**Spore protein YkvP/CgeB glycosyl transferase-like domain-containing protein (PA5001) in Pseudomonas aeruginosa**

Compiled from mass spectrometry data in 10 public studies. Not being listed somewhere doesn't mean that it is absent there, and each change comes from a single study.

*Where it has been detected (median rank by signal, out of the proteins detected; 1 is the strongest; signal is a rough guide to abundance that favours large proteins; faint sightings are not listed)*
- cultured cells (Pseudomonas aeruginosa with Pseudomonas phage phiKZ); no. 950 of 3000 (2 studies, 880 to 1000)
- cultured cells (Pseudomonas aeruginosa with Pseudomonas phage WCHPA-P1); no. 1000 of 3400 (1 study)
- cultured cells; no. 1100 of 3100 (8 studies, middle half 1000 to 1400)
- intracellular in epithelial cells (Pseudomonas aeruginosa with Homo sapiens); no. 2200 of 4200 (1 study)